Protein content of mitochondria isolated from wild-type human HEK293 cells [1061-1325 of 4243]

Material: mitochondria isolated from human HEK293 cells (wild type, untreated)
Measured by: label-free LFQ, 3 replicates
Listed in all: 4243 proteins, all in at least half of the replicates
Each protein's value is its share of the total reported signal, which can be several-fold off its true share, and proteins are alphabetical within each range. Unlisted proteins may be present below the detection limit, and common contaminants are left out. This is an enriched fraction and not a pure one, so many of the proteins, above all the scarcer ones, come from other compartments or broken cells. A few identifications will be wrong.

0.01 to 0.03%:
ABCC1 (Multidrug resistance-associated protein 1) [P33527]: known location: cell membrane and basolateral cell membrane; ACOX1 (Peroxisomal acyl-coenzyme A oxidase 1) [Q15067]: known location: peroxisome; ACTR1A (Alpha-centractin) [P61163]: known location: cytoplasm and cytoskeleton; ADPGK (ADP-dependent glucokinase) [Q9BRR6]: known location: secreted; ADSL (Adenylosuccinate lyase) [P30566]; AIMP1 (Aminoacyl tRNA synthase complex-interacting multifunctional protein 1) [Q12904]: known location: nucleus and cytoplasm; ANKLE2 (Ankyrin repeat and LEM domain-containing protein 2) [Q86XL3]: known location: endoplasmic reticulum; ANXA6 (Annexin A6) [P08133]: known location: cytoplasm and melanosome; AP2S1 (AP-2 complex subunit sigma) [P53680]: known location: cell membrane and membrane; APEX1 (DNA repair nuclease/redox regulator APEX1) [P27695]: known location: nucleus and nucleolus; APP (Amyloid-beta precursor protein) [P05067]: known location: cell membrane and membrane; ARF6 (ADP-ribosylation factor 6) [P62330]: known location: cytoplasm and cytosol; ARPC2 (Actin-related protein 2/3 complex subunit 2) [O15144]: known location: cytoplasm and cytoskeleton; ASAH1 (Acid ceramidase) [Q13510]: known location: lysosome and secreted; ASPH (Aspartyl/asparaginyl beta-hydroxylase) [Q12797]: known location: endoplasmic reticulum and sarcoplasmic reticulum membrane; ATP5MK (ATP synthase F(0) complex subunit k, mitochondrial) [Q96IX5]: known location: mitochondrion; ATP6V0A1 (V-type proton ATPase 116 kDa subunit a 1) [Q93050]: known location: cytoplasmic vesicle and clathrin-coated vesicle membrane; ATP6V1E1 (V-type proton ATPase subunit E 1) [P36543]: known location: apical cell membrane and cytoplasmic vesicle; ATPAF2 (ATP synthase mitochondrial F1 complex assembly factor 2) [Q8N5M1]: known location: mitochondrion; B4GAT1 (Beta-1,4-glucuronyltransferase 1) [O43505]: known location: Golgi.
BAG2 (BAG family molecular chaperone regulator 2) [O95816]; BAIAP2L1 (BAR/IMD domain-containing adapter protein 2-like 1) [Q9UHR4]: known location: cytoplasm and cytoskeleton; BCL2L13 (Bcl-2-like protein 13) [Q9BXK5]: known location: mitochondrion and nucleus; CBR1 (Carbonyl reductase [NADPH] 1) [P16152]: known location: cytoplasm; CD2AP (CD2-associated protein) [Q9Y5K6]: known location: cytoplasm and cytoskeleton; CD81 (CD81 antigen) [P60033]: known location: cell membrane and basolateral cell membrane; CD9 (CD9 antigen) [P21926]: known location: cell membrane and membrane; CDH2 (Cadherin-2) [P19022]: known location: cell membrane and sarcolemma; CDK5RAP1 (Mitochondrial tRNA methylthiotransferase CDK5RAP1) [Q96SZ6]: known location: mitochondrion; CERS2 (Ceramide synthase 2) [Q96G23]: known location: endoplasmic reticulum; CKAP5 (Cytoskeleton-associated protein 5) [Q14008]: known location: cytoplasm and cytoskeleton; CLPTM1 (Putative lipid scramblase CLPTM1) [O96005]: known location: membrane; COMTD1 (Catechol O-methyltransferase domain-containing protein 1) [Q86VU5]: known location: membrane; COQ7 (NADPH-dependent 3-demethoxyubiquinone 3-hydroxylase, mitochondrial) [Q99807]: known location: mitochondrion and nucleus; CROCC (Rootletin) [Q5TZA2]: known location: cytoplasm and cytoskeleton; CSRP2 (Cysteine and glycine-rich protein 2) [Q16527]: known location: nucleus; CTPS1 (CTP synthase 1) [P17812]: known location: cytoplasm and cytosol; CYFIP1 (Cytoplasmic FMR1-interacting protein 1) [Q7L576]: known location: cytoplasm and perinuclear region; DHX15 (ATP-dependent RNA helicase DHX15) [O43143]: known location: nucleus and nucleolus; DLG1 (Disks large homolog 1) [Q12959]: known location: cell membrane and basolateral cell membrane.
DYNC1I2 (Cytoplasmic dynein 1 intermediate chain 2) [Q13409]: known location: cytoplasm and cytoskeleton; EBP (3-beta-hydroxysteroid-Delta(8),Delta(7)-isomerase) [Q15125]: known location: endoplasmic reticulum and nucleus; EEF1D (Elongation factor 1-delta) [P29692]: known location: nucleus; ELMOD2 (ELMO domain-containing protein 2) [Q8IZ81]; EMC7 (Endoplasmic reticulum membrane protein complex subunit 7) [Q9NPA0]: known location: endoplasmic reticulum; ENAH (Protein enabled homolog) [Q8N8S7]: known location: cytoplasm and cytoskeleton; ENDOG (Endonuclease G, mitochondrial) [Q14249]: known location: mitochondrion; FADS2 (Acyl-CoA 6-desaturase) [O95864]: known location: endoplasmic reticulum; FARP1 (FERM, ARHGEF and pleckstrin domain-containing protein 1) [Q9Y4F1]: known location: cell membrane and synapse; FARS2 (Phenylalanine--tRNA ligase, mitochondrial) [O95363]: known location: mitochondrion; FEN1 (Flap endonuclease 1) [P39748]: known location: nucleus and nucleolus; FERMT2 (Fermitin family homolog 2) [Q96AC1]: known location: cytoplasm and cell cortex; FUS (RNA-binding protein FUS) [P35637]: known location: nucleus; GATC (Glutamyl-tRNA(Gln) amidotransferase subunit C, mitochondrial) [O43716]: known location: mitochondrion; GRPEL2 (GrpE protein homolog 2, mitochondrial) [Q8TAA5]: known location: mitochondrion; GTPBP3 (5-taurinomethyluridine-[tRNA] synthase subunit GTPB3, mitochondrial) [Q969Y2]: known location: mitochondrion and cytoplasm; GUK1 (Guanylate kinase) [Q16774]: known location: photoreceptor inner segment and cytoplasm; HACL1 (2-hydroxyacyl-CoA lyase 1) [Q9UJ83]: known location: peroxisome; HDHD3 (Haloacid dehalogenase-like hydrolase domain-containing protein 3) [Q9BSH5]; HLA-C (HLA class I histocompatibility antigen, C alpha chain) [P10321]: known location: cell membrane and endoplasmic reticulum.
HMGB2 (High mobility group protein B2) [P26583]: known location: nucleus and chromosome; HNRNPA0 (Heterogeneous nuclear ribonucleoprotein A0) [Q13151]: known location: nucleus; HNRNPF (Heterogeneous nuclear ribonucleoprotein F) [P52597]: known location: nucleus and nucleoplasm; IDE (Insulin-degrading enzyme) [P14735]: known location: cytoplasm and cytosol; IDI1 (Isopentenyl-diphosphate Delta-isomerase 1) [Q13907]: known location: peroxisome; IKBIP (Inhibitor of nuclear factor kappa-B kinase-interacting protein) [Q70UQ0]: known location: endoplasmic reticulum; LAMTOR3 (Ragulator complex protein LAMTOR3) [Q9UHA4]: known location: late endosome membrane; LMNB2 (Lamin-B2) [Q03252]: known location: nucleus; LPCAT1 (Lysophosphatidylcholine acyltransferase 1) [Q8NF37]: known location: endoplasmic reticulum and Golgi; LYN (Tyrosine-protein kinase Lyn) [P07948]: known location: cell membrane and nucleus; LYRM4 (LYR motif-containing protein 4) [Q9HD34]: known location: mitochondrion and nucleus; MAOA (Amine oxidase [flavin-containing] A) [P21397]: known location: mitochondrion; MAVS (Mitochondrial antiviral-signaling protein) [Q7Z434]: known location: mitochondrion and peroxisome; MESD (LRP chaperone MESD) [Q14696]: known location: endoplasmic reticulum; MICOS13 (MICOS complex subunit MIC13) [Q5XKP0]: known location: mitochondrion; MPP7 (MAGUK p55 subfamily member 7) [Q5T2T1]: known location: membrane and lateral cell membrane; MRPL33 (Large ribosomal subunit protein bL33m) [O75394]: known location: mitochondrion; MRPL54 (Large ribosomal subunit protein mL54) [Q6P161]: known location: mitochondrion; MTERF3 (Transcription termination factor 3, mitochondrial) [Q96E29]: known location: mitochondrion; MTG1 (Mitochondrial ribosome-associated GTPase 1) [Q9BT17]: known location: mitochondrion.
MYO19 (Unconventional myosin-XIX) [Q96H55]: known location: mitochondrion and cytoplasm; NAPA (Alpha-soluble NSF attachment protein) [P54920]: known location: cell membrane; NDUFA2 (NADH dehydrogenase [ubiquinone] 1 alpha subcomplex subunit 2) [O43678]: known location: mitochondrion; NDUFA7 (NADH dehydrogenase [ubiquinone] 1 alpha subcomplex subunit 7) [O95182]: known location: mitochondrion; NDUFB11 (NADH dehydrogenase [ubiquinone] 1 beta subcomplex subunit 11, mitochondrial) [Q9NX14]: known location: mitochondrion; NPTN (Neuroplastin) [Q9Y639]: known location: cell membrane and postsynaptic density; NUCB1 (Nucleobindin-1) [Q02818]: known location: Golgi and cytoplasm; NUCB2 (Nucleobindin-2) [P80303]: known location: Golgi and membrane; NUP160 (Nuclear pore complex protein Nup160) [Q12769]: known location: nucleus and nuclear pore complex; NUP214 (Nuclear pore complex protein Nup214) [P35658]: known location: nucleus and nuclear pore complex; NUP98 (Nuclear pore complex protein Nup98-Nup96) [P52948]: known location: nucleus and nuclear pore complex; OSBP (Oxysterol-binding protein 1) [P22059]: known location: cytoplasm and cytosol; PCM1 (Pericentriolar material 1 protein) [Q15154]: known location: cytoplasm and cytoskeleton; PDCD5 (Programmed cell death protein 5) [O14737]; PDCD6IP (Programmed cell death 6-interacting protein) [Q8WUM4]: known location: cytoplasm and cytosol; PFKP (ATP-dependent 6-phosphofructokinase, platelet type) [Q01813]: known location: cytoplasm; PI4K2A (Phosphatidylinositol 4-kinase type 2-alpha) [Q9BTU6]: known location: Golgi and membrane raft; PI4KA (Phosphatidylinositol 4-kinase alpha) [P42356]: known location: cytoplasm and cell membrane; PICALM (Phosphatidylinositol-binding clathrin assembly protein) [Q13492]: known location: cell membrane and membrane; PKP2 (Plakophilin-2) [Q99959]: known location: nucleus and cell junction.
PLBD2 (Putative phospholipase B-like 2) [Q8NHP8]: known location: lysosome; PPP2CA (Serine/threonine-protein phosphatase 2A catalytic subunit alpha isoform) [P67775]: known location: cytoplasm and nucleus; PRORP (Mitochondrial ribonuclease P catalytic subunit) [O15091]: known location: mitochondrion; RAB18 (Ras-related protein Rab-18) [Q9NP72]: known location: endoplasmic reticulum and Golgi; RAE1 (mRNA export factor RAE1) [P78406]: known location: cytoplasm and nucleus; RBBP4 (Histone-binding protein RBBP4) [Q09028]: known location: nucleus and chromosome; REEP5 (Receptor expression-enhancing protein 5) [Q00765]: known location: endoplasmic reticulum and sarcoplasmic reticulum membrane; RPL28 (Large ribosomal subunit protein eL28) [P46779]: known location: cytoplasm; RPS17 (Small ribosomal subunit protein eS17) [P08708]: known location: cytoplasm and nucleus; RPS21 (Small ribosomal subunit protein eS21) [P63220]: known location: cytoplasm and cytosol; RPUSD3 (Mitochondrial mRNA pseudouridine synthase RPUSD3) [Q6P087]: known location: mitochondrion; RTCB (RNA-splicing ligase RtcB homolog) [Q9Y3I0]: known location: nucleus and cytoplasm; RUVBL1 (RuvB-like 1) [Q9Y265]: known location: nucleus and nucleoplasm; RUVBL2 (RuvB-like 2) [Q9Y230]: known location: nucleus and nucleoplasm; SCAMP3 (Secretory carrier-associated membrane protein 3) [O14828]: known location: membrane; SET/SETSIP (Protein SET) [Q01105]: known location: cytoplasm and cytosol; SF3B3 (Splicing factor 3B subunit 3) [Q15393]: known location: nucleus; SGPL1 (Sphingosine-1-phosphate lyase 1) [O95470]: known location: endoplasmic reticulum; SLC25A15 (Mitochondrial ornithine transporter 1) [Q9Y619]: known location: mitochondrion; SLC25A19 (Mitochondrial thiamine pyrophosphate carrier) [Q9HC21]: known location: mitochondrion.
SMARCA5 (SWI/SNF-related matrix-associated actin-dependent regulator of chromatin subfamily A member 5) [O60264]: known location: nucleus and chromosome; SNRPN/SNRPB (Small nuclear ribonucleoprotein-associated protein N) [P63162]: known location: nucleus; SPTLC1 (Serine palmitoyltransferase 1) [O15269]: known location: endoplasmic reticulum; STK26 (Serine/threonine-protein kinase 26) [Q9P289]: known location: cytoplasm and Golgi; STMN1 (Stathmin) [P16949]: known location: cytoplasm and cytoskeleton; STT3B (Dolichyl-diphosphooligosaccharide--protein glycosyltransferase subunit STT3B) [Q8TCJ2]: known location: endoplasmic reticulum; TAOK1 (Serine/threonine-protein kinase TAO1) [Q7L7X3]: known location: cytoplasm; TBL2 (Transducin beta-like protein 2) [Q9Y4P3]; TFB1M (Dimethyladenosine transferase 1, mitochondrial) [Q8WVM0]: known location: mitochondrion; THNSL1 (Threonine synthase-like 1) [Q8IYQ7]; TIMM17A (Mitochondrial import inner membrane translocase subunit Tim17-A) [Q99595]: known location: mitochondrion; TMED7 (Transmembrane emp24 domain-containing protein 7) [Q9Y3B3]: known location: endoplasmic reticulum and Golgi; TRABD (TraB domain-containing protein) [Q9H4I3]; TTN (Titin) [Q8WZ42]: known location: cytoplasm and nucleus; TXN (Thioredoxin) [P10599]: known location: nucleus and cytoplasm; UBE2I (SUMO-conjugating enzyme UBC9) [P63279]: known location: nucleus and cytoplasm; UBE2N/UBE2NL (Ubiquitin-conjugating enzyme E2 N) [P61088]: known location: nucleus and cytoplasm; UFC1 (Ubiquitin-fold modifier-conjugating enzyme 1) [Q9Y3C8]; UPF1 (Regulator of nonsense transcripts 1) [Q92900]: known location: cytoplasm and p-body; UQCC6 (Ubiquinol-cytochrome c reductase complex assembly factor 6) [Q69YU5]: known location: mitochondrion.
VCL (Vinculin) [P18206]: known location: cell membrane and cell junction; YBEY (Endoribonuclease YbeY) [P58557]: known location: nucleus; ZC3HAV1 (Zinc finger CCCH-type antiviral protein 1) [Q7Z2W4]: known location: cytoplasm and nucleus.

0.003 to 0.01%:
ACAA1 (3-ketoacyl-CoA thiolase, peroxisomal) [P09110]: known location: peroxisome; ACTR2 (Actin-related protein 2) [P61160]: known location: cytoplasm and cytoskeleton; ADAM10 (Disintegrin and metalloproteinase domain-containing protein 10) [O14672]: known location: cell membrane and Golgi; AGPAT5 (1-acyl-sn-glycerol-3-phosphate acyltransferase epsilon) [Q9NUQ2]: known location: endoplasmic reticulum and nucleus; ANXA5 (Annexin A5) [P08758]; ARHGDIA (Rho GDP-dissociation inhibitor 1) [P52565]: known location: cytoplasm; ARL2 (ADP-ribosylation factor-like protein 2) [P36404]: known location: mitochondrion and cytoplasm; ASCC3 (Activating signal cointegrator 1 complex subunit 3) [Q8N3C0]: known location: nucleus and cytoplasm; ATIC (Bifunctional purine biosynthesis protein ATIC) [P31939]: known location: cytoplasm and cytosol; ATL2 (Atlastin-2) [Q8NHH9]: known location: endoplasmic reticulum; ATP6AP1 (V-type proton ATPase subunit S1) [Q15904]: known location: endoplasmic reticulum and cytoplasmic vesicle; ATP6V1G1 (V-type proton ATPase subunit G 1) [O75348]: known location: apical cell membrane; AUH (Methylglutaconyl-CoA hydratase, mitochondrial) [Q13825]: known location: mitochondrion; CD276 (CD276 antigen) [Q5ZPR3]: known location: membrane; CHCHD1 (Small ribosomal subunit protein mS37) [Q96BP2]: known location: mitochondrion and nucleus; CHID1 (Chitinase domain-containing protein 1) [Q9BWS9]: known location: secreted and lysosome; CHP1 (Calcineurin B homologous protein 1) [Q99653]: known location: nucleus and cytoplasm; CLCC1 (Chloride channel CLIC-like protein 1) [Q96S66]: known location: endoplasmic reticulum; CNN3 (Calponin-3) [Q15417]; CNOT1 (CCR4-NOT transcription complex subunit 1) [A5YKK6]: known location: cytoplasm and p-body; COQ6 (Ubiquinone biosynthesis monooxygenase COQ6, mitochondrial) [Q9Y2Z9]: known location: mitochondrion and Golgi.
COX7A2L (Cytochrome c oxidase subunit 7A2-like, mitochondrial) [O14548]: known location: mitochondrion; CSNK2A1/CSNK2A3 (Casein kinase II subunit alpha) [P68400]: known location: nucleus; DBN1 (Drebrin) [Q16643]: known location: cytoplasm and cell projection; DDRGK1 (DDRGK domain-containing protein 1) [Q96HY6]: known location: endoplasmic reticulum; DHRS7B (Dehydrogenase/reductase SDR family member 7B) [Q6IAN0]: known location: endoplasmic reticulum; DNAJC3 (DnaJ homolog subfamily C member 3) [Q13217]: known location: endoplasmic reticulum; DNM1L (Dynamin-1-like protein) [O00429]: known location: cytoplasm and cytosol; DNMT1 (DNA (cytosine-5)-methyltransferase 1) [P26358]: known location: nucleus; EDC4 (Enhancer of mRNA-decapping protein 4) [Q6P2E9]: known location: cytoplasm and p-body; EFNB2 (Ephrin-B2) [P52799]: known location: cell membrane and cell junction; EIF2S3/EIF2S3B (Eukaryotic translation initiation factor 2 subunit 3) [P41091]: known location: cytoplasm and cytosol; FAHD2A (Oxaloacetate tautomerase FAHD2A, mitochondrial) [Q96GK7]: known location: mitochondrion; FAM3C (Protein FAM3C) [Q92520]: known location: secreted and cytoplasmic vesicle; FIS1 (Mitochondrial fission 1 protein) [Q9Y3D6]: known location: mitochondrion and peroxisome; FKBP11 (Peptidyl-prolyl cis-trans isomerase FKBP11) [Q9NYL4]: known location: membrane; GALNT7 (N-acetylgalactosaminyltransferase 7) [Q86SF2]: known location: Golgi; GIPC1 (PDZ domain-containing protein GIPC1) [O14908]: known location: cytoplasm and membrane; GNA13 (Guanine nucleotide-binding protein subunit alpha-13) [Q14344]: known location: cell membrane and melanosome; GNB4 (Guanine nucleotide-binding protein subunit beta-4) [Q9HAV0]; GNG12 (Guanine nucleotide-binding protein G(I)/G(S)/G(O) subunit gamma-12) [Q9UBI6]: known location: cell membrane; H2AC6/H2AC25/H2AC4 (Histone H2A type 1-C) [Q93077]: known location: nucleus and chromosome.
H2AX/H2AC1 (Histone H2AX) [P16104]: known location: nucleus and chromosome; HAGH (Hydroxyacylglutathione hydrolase, mitochondrial) [Q16775]: known location: mitochondrion and cytoplasm; HCCS (Holocytochrome c-type synthase) [P53701]: known location: mitochondrion and membrane; HERC2 (E3 ubiquitin-protein ligase HERC2) [O95714]: known location: cytoplasm and cytoskeleton; HMGCL (Hydroxymethylglutaryl-CoA lyase, mitochondrial) [P35914]: known location: mitochondrion and peroxisome; HPRT1 (Hypoxanthine-guanine phosphoribosyltransferase) [P00492]: known location: cytoplasm; HSPA4 (Heat shock 70 kDa protein 4) [P34932]: known location: cytoplasm; IGF2BP3 (Insulin-like growth factor 2 mRNA-binding protein 3) [O00425]: known location: nucleus and cytoplasm; KIAA2013 (Uncharacterized protein KIAA2013) [Q8IYS2]: known location: membrane; LACTB (Serine beta-lactamase-like protein LACTB, mitochondrial) [P83111]: known location: mitochondrion; LCP1 (Plastin-2) [P13796]: known location: cytoplasm and cytoskeleton; LIPA (Lysosomal acid lipase/cholesteryl ester hydrolase) [P38571]: known location: lysosome; LRP6 (Low-density lipoprotein receptor-related protein 6) [O75581]: known location: cell membrane and endoplasmic reticulum; LRRC1 (Leucine-rich repeat-containing protein 1) [Q9BTT6]: known location: cytoplasm and membrane; MANBA (Beta-mannosidase) [O00462]: known location: lysosome; MAP1B (Microtubule-associated protein 1B) [P46821]: known location: cytoplasm and cytoskeleton; MAP4K4 (Mitogen-activated protein kinase kinase kinase kinase 4) [O95819]: known location: cytoplasm; MFF (Mitochondrial fission factor) [Q9GZY8]: known location: mitochondrion and peroxisome; MFN1 (Mitofusin-1) [Q8IWA4]: known location: mitochondrion and cytoplasm; MRE11 (Double-strand break repair protein MRE11) [P49959]: known location: nucleus and chromosome; MRPL30 (Large ribosomal subunit protein uL30m) [Q8TCC3]: known location: mitochondrion.
MRPS21 (Small ribosomal subunit protein bS21m) [P82921]: known location: mitochondrion; MTO1 (5-taurinomethyluridine-[tRNA] synthase subunit MTO1, mitochondrial) [Q9Y2Z2]: known location: mitochondrion; NDUFA3 (NADH dehydrogenase [ubiquinone] 1 alpha subcomplex subunit 3) [O95167]: known location: mitochondrion; NECTIN2 (Nectin-2) [Q92692]: known location: cell membrane; NUP88 (Nuclear pore complex protein Nup88) [Q99567]: known location: nucleus and nuclear pore complex; PCNA (Proliferating cell nuclear antigen) [P12004]: known location: nucleus; PDPR (Pyruvate dehydrogenase phosphatase regulatory subunit, mitochondrial) [Q8NCN5]: known location: mitochondrion; PGRMC2 (Membrane-associated progesterone receptor component 2) [O15173]: known location: membrane and nucleus; PIP5K1A (Phosphatidylinositol 4-phosphate 5-kinase type-1 alpha) [Q99755]: known location: cell membrane and cytoplasm; POGLUT3 (Protein O-glucosyltransferase 3) [Q7Z4H8]: known location: endoplasmic reticulum; PPT2 (Lysosomal thioesterase PPT2) [Q9UMR5]: known location: lysosome; PRMT1 (Protein arginine N-methyltransferase 1) [Q99873]: known location: nucleus and nucleoplasm; PSIP1 (PC4 and SFRS1-interacting protein) [O75475]: known location: nucleus; PSMD11 (26S proteasome non-ATPase regulatory subunit 11) [O00231]: known location: nucleus and cytoplasm; PTGR3 (Prostaglandin reductase 3) [Q8N4Q0]: known location: peroxisome; RAB11FIP1 (Rab11 family-interacting protein 1) [Q6WKZ4]: known location: recycling endosome and cytoplasmic vesicle; RCC1L (RCC1-like G exchanging factor-like protein) [Q96I51]: known location: mitochondrion; RNASET2 (Ribonuclease T2) [O00584]: known location: secreted and lysosome; RPS15 (Small ribosomal subunit protein uS19) [P62841]: known location: cytoplasm; RPS23 (Small ribosomal subunit protein uS12) [P62266]: known location: cytoplasm and cytosol; SARS1 (Serine--tRNA ligase, cytoplasmic) [P49591]: known location: cytoplasm and nucleus.
SDHAF3 (Succinate dehydrogenase assembly factor 3, mitochondrial) [Q9NRP4]: known location: mitochondrion; SDR39U1 (Epimerase family protein SDR39U1) [Q9NRG7]; SEC23B (Protein transport protein Sec23B) [Q15437]: known location: cytoplasmic vesicle and copii-coated vesicle membrane; SEPTIN9 (Septin-9) [Q9UHD8]: known location: cytoplasm and cytoskeleton; SF3B1 (Splicing factor 3B subunit 1) [O75533]: known location: nucleus; SLC30A1 (Proton-coupled zinc antiporter SLC30A1) [Q9Y6M5]: known location: cell membrane and basolateral cell membrane; SLC39A14 (Metal cation symporter ZIP14) [Q15043]: known location: cell membrane and apical cell membrane; SLIT2 (Slit homolog 2 protein) [O94813]: known location: secreted; SMC3 (Structural maintenance of chromosomes protein 3) [Q9UQE7]: known location: nucleus and chromosome; SMIM12 (Small integral membrane protein 12) [Q96EX1]: known location: membrane; SNRPD2 (Small nuclear ribonucleoprotein Sm D2) [P62316]: known location: cytoplasm and cytosol; SNRPD3 (Small nuclear ribonucleoprotein Sm D3) [P62318]: known location: cytoplasm and cytosol; SNTB2 (Beta-2-syntrophin) [Q13425]: known location: membrane and cytoplasmic vesicle; SNX3 (Sorting nexin-3) [O60493]: known location: early endosome and cytoplasmic vesicle; SOD1 (Superoxide dismutase [Cu-Zn]) [P00441]: known location: cytoplasm and nucleus; SOD2 (Superoxide dismutase [Mn], mitochondrial) [P04179]: known location: mitochondrion; SRSF7 (Serine/arginine-rich splicing factor 7) [Q16629]: known location: nucleus and cytoplasm; SRSF9 (Serine/arginine-rich splicing factor 9) [Q13242]: known location: nucleus; ST13/ST13P4/ST13P5 (Hsc70-interacting protein) [P50502]: known location: cytoplasm; STX7 (Syntaxin-7) [O15400]: known location: early endosome membrane; SUMO2/SUMO4 (Small ubiquitin-related modifier 2) [P61956]: known location: nucleus and pml body.
SYNJ2BP (Synaptojanin-2-binding protein) [P57105]: known location: mitochondrion; THEM4 (Acyl-coenzyme A thioesterase THEM4) [Q5T1C6]: known location: cell membrane and cell projection; TIMM21 (Mitochondrial import inner membrane translocase subunit Tim21) [Q9BVV7]: known location: mitochondrion; TM9SF4 (Transmembrane 9 superfamily member 4) [Q92544]: known location: membrane and Golgi; TMED4 (Transmembrane emp24 domain-containing protein 4) [Q7Z7H5]: known location: endoplasmic reticulum; TMEM126A (Transmembrane protein 126A) [Q9H061]: known location: mitochondrion; TMEM65 (Transmembrane protein 65) [Q6PI78]: known location: cell membrane and mitochondrion; TMX3 (Protein disulfide-isomerase TMX3) [Q96JJ7]: known location: endoplasmic reticulum; TOMM6 (Mitochondrial import receptor subunit TOM6 homolog) [Q96B49]: known location: mitochondrion; TOR1AIP2 (Torsin-1A-interacting protein 2) [Q8NFQ8]: known location: endoplasmic reticulum and nucleus; TPM3 (Tropomyosin alpha-3 chain) [P06753]: known location: cytoplasm and cytoskeleton; TRNT1 (CCA tRNA nucleotidyltransferase 1, mitochondrial) [Q96Q11]: known location: mitochondrion and cytoplasm; U2AF1/U2AF1L4 (Splicing factor U2AF 35 kDa subunit) [Q01081]: known location: nucleus; U2AF2 (Splicing factor U2AF 65 kDa subunit) [P26368]: known location: nucleus; VPS13A (Intermembrane lipid transfer protein VPS13A) [Q96RL7]: known location: mitochondrion and endoplasmic reticulum; YWHAB (14-3-3 protein beta/alpha) [P31946]: known location: cytoplasm and melanosome; YWHAQ (14-3-3 protein theta) [P27348]: known location: cytoplasm.